Thrombospondin 3 (THBS3), Equus caballus

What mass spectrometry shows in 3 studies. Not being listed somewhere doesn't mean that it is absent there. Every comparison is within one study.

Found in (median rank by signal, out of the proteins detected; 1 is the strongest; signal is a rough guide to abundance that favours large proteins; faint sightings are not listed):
  synovial fluid [no. 250 of 670 (1 study)]
  common digital extensor tendon [no. 870 of 3800 (1 study)]
  articular cartilage [no. 810 of 3000 (1 study)]
  superficial digital flexor tendon [no. 1100 of 4600 (1 study)]
  deep digital flexor tendon [no. 1100 of 3900 (1 study)]